# BP1004 (Phosphate acetyl/butaryl transferase) in Bordetella pertussis

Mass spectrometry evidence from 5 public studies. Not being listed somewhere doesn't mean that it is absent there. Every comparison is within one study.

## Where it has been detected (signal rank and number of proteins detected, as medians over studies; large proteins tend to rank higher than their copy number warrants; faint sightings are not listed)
* cultured cells — rank 550 of 1500 (3 studies, 420 to 670)

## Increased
* iron-depleted vs iron-replete medium, wild type — Bordetella pertussis Tohama I cultured in Steiner-Scholte medium — 3.4× (n=4)
* iron-depleted vs iron-replete medium, hfq mutant — Bordetella pertussis Tohama I cultured in Steiner-Scholte medium — 2.9× (n=4)
* 18 h 45 min vs 12 h of batch culture — Bordetella pertussis Tohama I cells from batch bioreactor cultures in chemically defined Stainer-Scholte-derived medium — 2.5× (n=3)